# Phosphoenolpyruvate carboxylase (ppc) in Mycolicibacterium smegmatis

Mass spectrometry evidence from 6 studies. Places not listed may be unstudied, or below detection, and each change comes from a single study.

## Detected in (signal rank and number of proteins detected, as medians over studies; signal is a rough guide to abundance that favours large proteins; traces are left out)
cultured cells; #480 of 3600 (5 studies, 360 to 830)

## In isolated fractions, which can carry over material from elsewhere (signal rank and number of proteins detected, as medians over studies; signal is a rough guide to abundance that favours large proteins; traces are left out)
cultured cells, soluble fraction; #120 of 1600 (1 study)
cultured cells, ribosomes; #620 of 3100 (1 study)